Title: SAOUHSC_02467 (Alpha-acetolactate decarboxylase) in Staphylococcus aureus [Q2FW50]

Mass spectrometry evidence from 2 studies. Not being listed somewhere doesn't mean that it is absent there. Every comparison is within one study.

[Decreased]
* A549 cell infection environment vs TSB medium — ciprofloxacin-sensitive Staphylococcus aureus (strain NCTC 8325 background) — 1.7-fold (n=3)
* monensin-resistant mutant 2 vs susceptible parent strain — Staphylococcus aureus USA300 JE2 strains grown in Mueller-Hinton broth — 2.1-fold (n=2)
* monensin-resistant mutant 4 vs susceptible parent strain — Staphylococcus aureus USA300 JE2 strains grown in Mueller-Hinton broth — 2.2-fold (n=2)